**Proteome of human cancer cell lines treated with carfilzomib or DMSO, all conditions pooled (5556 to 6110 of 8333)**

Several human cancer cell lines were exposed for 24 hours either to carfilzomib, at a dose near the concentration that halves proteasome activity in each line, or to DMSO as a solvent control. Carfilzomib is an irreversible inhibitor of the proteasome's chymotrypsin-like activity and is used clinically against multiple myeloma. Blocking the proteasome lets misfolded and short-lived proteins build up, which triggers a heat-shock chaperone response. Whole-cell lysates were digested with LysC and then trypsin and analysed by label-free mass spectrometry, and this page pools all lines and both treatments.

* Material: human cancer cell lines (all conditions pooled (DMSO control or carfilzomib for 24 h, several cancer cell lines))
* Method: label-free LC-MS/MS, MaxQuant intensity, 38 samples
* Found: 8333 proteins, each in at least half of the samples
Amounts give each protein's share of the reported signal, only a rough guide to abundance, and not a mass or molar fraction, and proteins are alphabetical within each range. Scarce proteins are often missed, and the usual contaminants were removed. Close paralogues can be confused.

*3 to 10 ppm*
* ABCC10
* ABHD17B
* ABHD3
* ACAP1
* ACBD6
* ACP6
* ACTBL2
* ACYP2
* ADAM28
* ADAT3
* ADCK5
* ADD2
* ADGRG6
* AGO3
* AHR
* AJUBA
* AKT1S1
* ALAS1
* ANKS1A
* AP4E1
* AP5B1
* AP5S1
* ARB2A
* ARFRP1
* ARHGAP12
* ARHGAP21
* ARHGAP27
* ARHGAP30
* ARHGAP31
* ARID4A
* ARL5B
* ARMC5
* ARMC9
* ASAP1
* ASDURF
* ATAT1
* ATF6
* ATG13
* ATN1
* ATP11C
* ATP13A3
* ATRN
* ATXN3
* BAG1
* BARD1
* BCL2L11
* BCL2L12
* BCLAF3
* BPGM
* BRF1
* BRMS1
* BRPF1
* BTBD1
* C10orf90
* C1GALT1C1
* C3orf38
* C4A
* CA2
* CAAP1
* CAMLG
* CAMSAP2
* CAPN15
* CASP1
* CASP2
* CASP9
* CCDC50
* CCNC
* CCNY
* CCS
* CD276
* CD300A
* CD320
* CD58
* CDC6
* CEBPZOS
* CENPE
* CENPI
* CENPK
* CENPX
* CETN3
* CGREF1
* CHKA
* CHM
* CIB1
* CIC
* CIZ1
* CLDN1
* CLDN4
* CLEC11A
* CLK2
* CLN3
* CLYBL
* CNOT4
* COA1
* COA4
* COL11A1
* COMMD3
* COMMD6
* COQ7
* COX14
* COX17
* COX18
* COX19
* CRIPT
* CRYZL1
* CTDSP1
* CTIF
* CTPS2
* CYB5R4
* D2HGDH
* DCP1B
* DCTN5
* DENND6A
* DFFB
* DGCR8
* DGKE
* DHDDS
* DHX34
* DHX35
* DIPK2A
* DIS3L
* DLG5
* DMAC2L
* DMXL2
* DNAJC17
* DNAJC25
* DPH5
* DRC7
* DSCC1
* DSN1
* DUSP11
* DYNC2I2
* DYSF
* EDEM2
* EEPD1
* ELF1
* ENDOG
* ENO3
* EPHA4
* EPN2
* ERCC1
* ERF
* ERN1
* ERO1B
* EXT2
* FAM174A
* FAM241A
* FAM9C
* FANCB
* FANCG
* FASTK
* FBRS
* FBXL20
* FBXO11
* FBXO2
* FBXO30
* FBXO44
* FCHSD1
* FCHSD2
* FEM1B
* FER
* FGD3
* FKRP
* FLCN
* FN1
* FXYD5
* FZD6
* GABPB1
* GAGE13/GAGE2D/GAGE2E/…
* GALNT4
* GALNT6
* GALT
* GAMT
* GATD1
* GBP2
* GDPD1
* GDPGP1
* GEMIN8
* GGPS1
* GINM1
* GMEB1
* GMPR
* GNAI1
* GPN3
* GPR180
* GPRIN1
* GRAMD1C
* GSE1
* GSPT2
* GTF2A1
* HAUS1
* HAUS4
* HAUS6
* HIRA
* HLA-E
* HLCS
* HMG20B
* HMGCR
* HOMER3
* HPGD
* HPS3
* IBTK
* IFIH1
* IL16
* IMPACT
* INO80B
* INPP5B
* INSR
* INTS12
* INTS15
* IP6K1
* IQSEC1
* IRAK4
* IREB2
* IRS1
* ISCA1
* ITGA4
* ITGB1BP1
* ITM2C
* ITPKC
* JAM3
* JUNB
* KANK2
* KBTBD2
* KDM4A
* KDM4B
* KDM6A
* KHK
* KIAA0319L
* KIAA1671
* KIF16B
* KIF21B
* KLHDC3
* KLHL25
* KMT2B
* KMT2D
* KRT20
* L3MBTL3
* LAD1
* LAMB2
* LAMC2
* LARP1B
* LATS1
* LGALS7
* LHPP
* LIMCH1
* LIME1
* LIN9
* LMBRD2
* LPGAT1
* LRCH3
* LRIF1
* LRRC20
* LRRC58
* LRRC8D
* LXN
* LY9
* MAD2L2
* MAGI1
* MAN2A2
* MANEA
* MAP3K2
* MAP3K6
* MAPRE3
* MARVELD1
* MAZ
* MCL1
* MCOLN1
* MCRIP1
* MEAF6
* MED26
* MED8
* MELK
* MEST
* METTL14
* METTL26
* MFSD6
* MICB
* MINK1
* MIS12
* MISP
* MLLT3
* MMACHC
* MMTAG2
* MOCS2
* MRFAP1
* MRGBP
* MRM2
* MRPL54
* MRPL57
* MRPS21
* MTERF4
* MTF2
* MTG2
* MTHFR
* MTHFS
* MTHFSD
* MTIF3
* MTMR2
* MTMR9
* MTRF1L
* MUL1
* MVB12A
* MYORG
* N4BP1
* NAA40
* NAF1
* NAGPA
* NAPSA
* NAV3
* NCS1
* NDUFS6
* NFATC2
* NFKBIE
* NFYA
* NGRN
* NHSL3
* NISCH
* NKAP
* NLRP11
* NNMT
* NOL12
* NPAT
* NPR2
* NPRL3
* NR2C2
* NRF1
* NSD3
* NSMAF
* NSMCE1
* NSMCE2
* NUP42
* NXT1
* OFD1
* OPHN1
* OSBPL2
* OSBPL5
* OTULINL
* P3H2
* PACSIN1
* PACSIN3
* PADI2
* PARP2
* PARP9
* PATJ
* PAXX
* PCGF6
* PCNX3
* PDE4D
* PDIA2
* PDZD11
* PDZD8
* PFKFB3
* PGGHG
* PGPEP1
* PGS1
* PHC3
* PHF10
* PHLDA1
* PIGQ
* PIK3C2B
* PIK3CB
* PIKFYVE
* PIM2
* PKD2
* PLA2G15
* PLBD1
* PLCD3
* PLCL2
* PLEKHG2
* PMS1
* PNPLA8
* POC5
* POGLUT1
* POLR2M
* POT1
* POU2F1
* PPP1R12C
* PPP1R3D
* PPP1R9A
* PPP3R1
* PRKACG
* PRR11
* PRR12
* PRSS8
* PSENEN
* PTAR1
* PTPRJ
* PXK
* PYROXD1
* QSOX1
* R3HDM1
* RAB11FIP4
* RAB25
* RAB30
* RAB31
* RAB3A
* RAD51C
* RAI1
* RASA3
* RBIS
* RBL1
* RCN3
* REEP3
* REV3L
* RGL2
* RGS14
* RILPL1
* RIOK3
* RMI2
* RNF181
* RNF2
* RPP21
* RPS6KB1
* RSRC1
* RTL8C
* RTN4RL2
* RUNX1
* RUNX2
* S100P
* SAC3D1
* SCRN3
* SCYL3
* SDHAF2
* SEC14L1
* SELENOK
* SEMG1
* SERINC5
* SETDB1
* SFT2D2
* SFXN2
* SGSM3
* SH2D3A
* SH3BP4
* SH3PXD2B
* SHROOM3
* SIN3B
* SLC16A2
* SLC17A5
* SLC25A26
* SLC26A6
* SLC38A7
* SLC44A2
* SLC50A1
* SLC5A3
* SLC9A7
* SLCO4A1
* SMPD2
* SNAP47
* SNCA
* SNX15
* SNX19
* SNX30
* SORBS3
* SPG11
* SPPL2A
* SPRYD7
* SREBF1
* SRSF8
* SSNA1
* ST6GALNAC4
* ST7
* STEAP2
* SYNGR3
* SYNPO2L
* SYTL1
* TADA2B
* TAF5L
* TAF9B
* TARBP1
* TARBP2
* TBC1D2
* TDRD12
* TDRD7
* TEDC1
* THEMIS
* THEMIS2
* TIMM17A
* TIMM22
* TIMM8A
* TINF2
* TJAP1
* TMEM104
* TMEM126B
* TMEM135
* TMEM175
* TMEM186
* TMEM223
* TMEM231
* TMEM237
* TMEM69
* TMPPE
* TNFRSF10B
* TNIP1
* TNRC6A
* TNRC6B
* TOM1L1
* TOM1L2
* TP53I11
* TPCN1
* TRAPPC10
* TRAPPC2/TRAPPC2B
* TRMT2B
* TRMU
* TSEN54
* TSPAN13
* TSPAN15
* TTC38
* TTF1
* TUBGCP5
* TXNRD3
* UBE2B
* UBE2L6
* UBE2R2
* ULK3
* UNC119B
* UQCC5
* USE1
* USF2
* USP13
* USP30
* VEZT
* VPS13D
* VPS72
* VTI1A
* WASHC1/WASH3P/WASH2P/…
* WASHC3
* WDFY3
* WDR35
* WDR89
* WIPI2
* WWP1
* XPR1
* XRCC3
* XXYLT1
* ZBTB8OS
* ZCCHC3
* ZCRB1
* ZEB1
* ZFAND6
* ZFYVE26
* ZKSCAN1
* ZKSCAN8
* ZMYND11
* ZNF275
* ZNF281
* ZNF292
* ZNF330
* ZNF428
* ZNF574
* ZNF579
* ZNF768
* ZNF800
* ZNHIT6
* ZWINT